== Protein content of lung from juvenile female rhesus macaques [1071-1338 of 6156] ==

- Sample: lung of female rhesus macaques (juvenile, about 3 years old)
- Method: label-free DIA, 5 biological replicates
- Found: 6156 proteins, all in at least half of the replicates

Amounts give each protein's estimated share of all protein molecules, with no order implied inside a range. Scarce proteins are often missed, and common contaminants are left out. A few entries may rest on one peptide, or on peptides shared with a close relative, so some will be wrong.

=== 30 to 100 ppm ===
- A0A0H4LHQ8 – Immunglobulin light chain variable region
- A0A0H4LJN0 – Immunglobulin light chain variable region
- A0A1D5Q0H4
- A0A1D5Q1K2
- A0A1D5Q3Z5
- A0A1D5Q4G7
- A0A1D5Q4Q7
- A0A1D5Q507
- A0A1D5Q656
- A0A1D5Q686
- A0A1D5Q6B6 – Large ribosomal subunit protein eL24
- A0A1D5Q8M5
- A0A1D5Q933
- A0A1D5Q9E7
- A0A1D5Q9Z0
- A0A1D5QBC4 – RNA-binding protein 3
- A0A1D5QC65
- A0A1D5QF15 – T cell receptor alpha variable 12-3
- A0A1D5QKD3
- A0A1D5QNX0 – Small ribosomal subunit protein eS17
- A0A1D5QQR3
- A0A1D5QST3
- A0A1D5QUF4
- A0A1D5QV29
- A0A1D5QV99
- A0A1D5QW71
- A0A1D5QZD8
- A0A1D5R3V0
- A0A1D5R4W6
- A0A1D5R999
- A0A1D5R9A4
- A0A1D5RAS1
- A0A1D5RBQ9
- A0A1D5RF77
- A0A1D5RHL0
- A0A1D5RJA5
- ABI1 – Abl interactor 1
- ABRACL – Costars family protein ABRACL
- ACAT1 – Acetyl-CoA acetyltransferase, mitochondrial
- ACLY – ATP-citrate synthase
- ADD1 – Alpha-adducin
- AFM – Afamin
- ALDH7A1 – Alpha-aminoadipic semialdehyde dehydrogenase
- ALOX12 – Arachidonate 12-lipoxygenase, 12S type
- ALOX15 – Arachidonate 15-lipoxygenase
- ALYREF – Aly/REF export factor
- AP1B1 – AP complex subunit beta
- APEH – Acylamino-acid-releasing enzyme
- API5 – Apoptosis inhibitor 5
- APOC2 – Apolipoprotein C-II
- APOE – Apolipoprotein E
- APOH – Beta-2-glycoprotein 1
- ARF6 – ADP-ribosylation factor 6
- ARHGAP18 – Rho GTPase-activating protein 18
- ARHGEF1 – Rho guanine nucleotide exchange factor 1
- ASPN – Asporin
- ATG2B – Autophagy related 2B
- ATP2B1 – Calcium-transporting ATPase
- ATP6V0D1 – V-type proton ATPase subunit
- BAX – Apoptosis regulator BAX
- BPGM – Phosphoglycerate mutase
- BPI – Bactericidal permeability-increasing protein
- C7 – Complement component C7
- CAB39 – Calcium-binding protein 39
- CBX1 – Chromobox 1
- CCT5 – T-complex protein 1 subunit epsilon
- CD2AP – CD2 associated protein
- CDH5 – Cadherin 5
- CDK17 – cyclin-dependent kinase
- CFD – Complement factor D
- CHMP5 – Charged multivesicular body protein 5
- CHP1 – Calcineurin like EF-hand protein 1
- CLU – Clusterin
- CMAS – N-acylneuraminate cytidylyltransferase
- CTNNBL1 – Beta-catenin-like protein 1
- CYBB – NADPH oxidase 2
- CYP27A1 – Cytochrome P450 family 27 subfamily A member 1
- CZIB – CXXC motif containing zinc binding protein
- DAG1 – Dystroglycan 1
- DBNL – Drebrin-like protein
- DHX15 – ATP-dependent RNA helicase DHX15
- DLAT – Dihydrolipoamide acetyltransferase component of pyruvate dehydrogenase complex
- DUSP3 – Dual specificity protein phosphatase
- EGK_00189 – phosphopyruvate hydratase
- EGK_00310 – NADP-dependent oxidoreductase domain-containing protein
- EGK_01468 – Myeloid cell nuclear differentiation antigen
- EGK_01892 – Torsin-1A-interacting protein 1
- EGK_02109 – Nidogen-1
- EGK_02797 – tRNA (uracil-5-)-methyltransferase homolog A
- EGK_03404 – G-protein coupled receptor family C group 5 member A
- EGK_04781 – Tensin-1
- EGK_06231 – 182 kDa tankyrase-1-binding protein
- EGK_06964 – Probable ATP-dependent RNA helicase DDX6
- EGK_07118 – Thymocyte nuclear protein 1
- EGK_07308 – Protein SET
- EGK_09938 – Endophilin-A2
- EGK_12030 – Large ribosomal subunit protein uL6
- EGK_12173 – Dynein light intermediate chain
- EGK_13111 – Adenine phosphoribosyltransferase
- EGK_13188 – Protein KNP-I
- EGK_14010 – 26S proteasome regulatory subunit 7
- EGK_14564 – Histone H2B
- EGK_14797 – Man1/Src1-like C-terminal domain-containing protein
- EGK_16310 – Tubulin beta chain
- EGK_17166 – Clathrin light chain
- EIF3A – Eukaryotic translation initiation factor 3 subunit A
- EPRS – Bifunctional glutamate/proline--tRNA ligase
- ERAP1 – Aminopeptidase
- EVPL – Envoplakin
- F2 – Prothrombin
- F6PUT7
- F6QL03
- F6QPG9
- F6RIU8
- F6V585
- F6W0F3 – Large ribosomal subunit protein eL34
- F6WHL1
- F6WPP9
- F6WYP5
- F6X927
- F7CUX9
- F7F1P8
- F7FEL4
- F7FQN1
- F7GF27
- F7GNS6
- F7GWY2
- F7GX08
- F7GXQ7
- F7HEQ3
- F7HI62 – Microtubule-associated proteins 1A/1B light chain 3B
- F7HJH1 – Ras-interacting protein 1
- F7HRG6
- FAH – Fumarylacetoacetase
- FAHD2A – Fumarylacetoacetate hydrolase domain containing 2A
- FAM82A2 – Regulator of microtubule dynamics protein 3
- FAU – FAU ubiquitin like and ribosomal protein S30 fusion
- FBP1 – Fructose-1,6-bisphosphatase 1
- FCGRT – IgG receptor FcRn large subunit p51
- FKBP3 – peptidylprolyl isomerase
- FKBP5 – peptidylprolyl isomerase
- FOLH1B – glutamate carboxypeptidase II
- GBP6 – Guanylate binding protein family member 6
- GNAQ – Guanine nucleotide-binding protein subunit alpha
- GNG10 – Guanine nucleotide-binding protein subunit gamma
- GNG5 – Guanine nucleotide-binding protein subunit gamma
- GON7 – GON7 subunit of KEOPS complex
- GPD2 – Glycerol-3-phosphate dehydrogenase
- GTF3C4 – Ral transcription factor IIIC subunit 4
- H9FRU4
- H9H423
- H9YW87
- HAGH – Hydroxyacylglutathione hydrolase, mitochondrial
- HEXB – Beta-hexosaminidase
- HM13 – Histocompatibility minor 13
- HNRNPL – Heteroous nuclear ribonucleoprotein L
- HPRT1 – Hypoxanthine phosphoribosyltransferase
- HSD17B11 – Estradiol 17-beta-dehydrogenase 11
- HSPA4L – Heat shock 70 kDa protein 4L
- I2CYU9
- IMPA1 – Inositol-1-monophosphatase
- ITGB2 – Integrin beta
- ITIH4 – Inter-alpha-trypsin inhibitor heavy chain 4
- JUP – Junction plakoglobin
- KANK3 – KN motif and ankyrin repeat domains 3
- LASP1 – LIM and SH3 domain protein 1
- LIN7C – Protein lin-7 homolog
- LOC100425930 – Tryptase delta 1
- LOC106992427 – RNA-binding protein 14
- LOC106999718 – 40S ribosomal protein S26
- LOC705696 – Eukaryotic translation initiation factor 3 subunit C
- LOC711104 – RNA-binding protein Luc7-like
- LSM7 – U6 snRNA-associated Sm-like protein LSm7
- LSP1 – Lymphocyte specific protein 1
- MACF1 – Microtubule actin crosslinking factor 1
- MARC2 – Mitochondrial amidoxime reducing component 2
- MGST1 – Microsomal glutathione S-transferase 1
- MGST3 – Glutathione S-transferase 3, mitochondrial
- MMP9 – Matrix metalloproteinase-9
- MRC1 – Macrophage mannose receptor 1
- MTCH2 – Mitochondrial carrier homolog 2
- MUC1 – Mucin-1
- NAGK – N-acetyl-D-glucosamine kinase
- NAP1L4 – Nucleosome assembly protein 1 like 4
- NCKAP1 – Nck-associated protein 1
- NDUFA2 – NADH dehydrogenase [ubiquinone] 1 alpha subcomplex subunit 2
- NDUFA9 – NADH dehydrogenase [ubiquinone] 1 alpha subcomplex subunit 9, mitochondrial
- NEBL – LIM and SH3 domain protein 1
- NONO – Non-POU domain-containing octamer-binding protein
- NUDT3 – Small ribosomal subunit protein eS10
- OAS1 – 2'-5' oligoadenylate synthase
- OAS2 – 2'-5' oligoadenylate synthase
- OAS3 – 2'-5'-oligoadenylate synthase 3
- OAT – Ornithine aminotransferase
- PAFAH1B1 – Platelet-activating factor acetylhydrolase IB subunit alpha
- PAK1 – non-specific serine/threonine protein kinase
- PALLD – Palladin
- PAQR8 – Membrane progestin receptor beta
- PARP1 – Poly [ADP-ribose] polymerase
- PCMT1 – Protein-L-isoaspartate O-methyltransferase
- PDCD10 – Programmed cell death 10
- PFDN1 – Prefoldin subunit 1
- PGC – Gastricsin
- PGM5 – Phosphoglucomutase 5
- PPA2 – Inorganic pyrophosphatase
- PPP1CB – Serine/threonine-protein phosphatase
- PPP3CA – Serine/threonine-protein phosphatase
- PRAF2 – PRA1 family protein
- PREP – Prolyl endopeptidase
- PRKAR1A – cAMP-dependent protein kinase type I-alpha regulatory subunit
- PROSC – Pyridoxal phosphate homeostasis protein
- PTK7 – Inactive tyrosine-protein kinase 7
- PURB – Purine rich element binding protein B
- PYGM – Alpha-1,4 glucan phosphorylase
- QARS1 – Glutamine--tRNA ligase
- QDPR – Dihydropteridine reductase
- RAB10 – small monomeric GTPase
- RAB21 – Ras-related protein Rab-21
- RAB35 – Ras-related protein Rab-35
- RAB43 – Ras-related protein Rab-43
- RAB8B – small monomeric GTPase
- RAP2B – Ras-related protein Rap-2
- RBM39 – RNA binding motif protein 39
- RCC2 – Protein RCC2
- REEP5 – Receptor expression-enhancing protein
- RHAG – Ammonium transporter Rh type A
- RHOG – Rho-related GTP-binding protein RhoG
- RNPEP – Aminopeptidase B
- RPL30 – Large ribosomal subunit protein eL30
- RPL8 – Large ribosomal subunit protein uL2
- RRBP1 – Ribosome-binding protein 1
- RTN3 – Reticulon
- RTRAF – RNA transcription, translation and transport factor protein
- RUVBL2 – RuvB-like helicase
- S100A16 – Protein S100
- SEC31A – Protein transport protein Sec31A
- SELENOH – Selenoprotein H
- SERPINF2 – Serpin family F member 2
- SLC34A2 – Sodium-dependent phosphate transport protein 2B
- SLC43A3 – Solute carrier family 43 member 3
- SLFN5 – Schlafen family member 5
- SNRPE – Small nuclear ribonucleoprotein E
- SNX5 – Sorting nexin
- SPATA20 – Spermatogenesis-associated protein 20
- SPTA1 – Spectrin alpha chain, erythrocytic 1
- SSH3 – protein-serine/threonine phosphatase
- ST3GAL4 – CMP-N-acetylneuraminate-beta-galactosamide-alpha-2,3-sialyltransferase 4
- SUCLA2 – Succinate--CoA ligase [ADP-forming] subunit beta, mitochondrial
- SUCLG2 – Succinate--CoA ligase [GDP-forming] subunit beta, mitochondrial
- SYCP2 – Synaptonemal complex protein 2
- SYNGR2 – Synaptogyrin
- TAF7 – Transcription initiation factor TFIID subunit 7
- TARS1 – threonine--tRNA ligase
- TIMP3 – Metalloproteinase inhibitor 3
- TINAGL1 – Tubulointerstitial nephritis antigen-like isoform 1
- TNS3 – Tensin 3
- TOMM20 – Mitochondrial import receptor subunit TOM20 homolog
- TRIO – non-specific serine/threonine protein kinase
- TST – Sulfurtransferase
- UMAD1 – UBAP1-MVB12-associated (UMA) domain containing 1
- UPF1 – Regulator of nonsense transcripts 1
- UQCRQ – Cytochrome b-c1 complex subunit 8
- VAPB – VAMP associated protein B and C
- VPS29 – Vacuolar protein sorting-associated protein 29
- VWA5A – von Willebrand factor A domain-containing protein 5A
- XPO1 – Exportin-1
- ZNF428 – Zinc finger protein 428
- ZNHIT6 – Box C/D snoRNA protein 1